== Gallus gallus XP_040503431.1 calcium-regulated heat-stable protein 1 ==

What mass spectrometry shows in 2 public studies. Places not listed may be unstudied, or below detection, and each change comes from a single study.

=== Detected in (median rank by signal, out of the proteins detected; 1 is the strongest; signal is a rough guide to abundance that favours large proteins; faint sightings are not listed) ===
upper beak epithelium — rank 870 of 1500 (1 study)
DF-1 cells (Gallus gallus with Infectious bursal disease virus) — rank 1500 of 2900 (1 study)
DF-1 cells — rank 1700 of 2800 (1 study)